Oligopeptide ABC transporter, periplasmic oligopeptide-binding protein (VC_1091) in Vibrio cholerae [Q9KT14]

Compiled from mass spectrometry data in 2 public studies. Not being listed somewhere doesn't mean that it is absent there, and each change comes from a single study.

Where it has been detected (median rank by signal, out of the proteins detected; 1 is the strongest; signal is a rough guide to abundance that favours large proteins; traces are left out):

* cultured cells — #41 of 2200 (1 study)

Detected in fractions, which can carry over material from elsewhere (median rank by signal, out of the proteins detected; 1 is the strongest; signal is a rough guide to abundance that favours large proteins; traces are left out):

* cultured cells, membranes — #110 of 1700 (1 study)

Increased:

* rpoN knockout vs wild type [Vibrio cholerae cells]: 1.3x (n=4)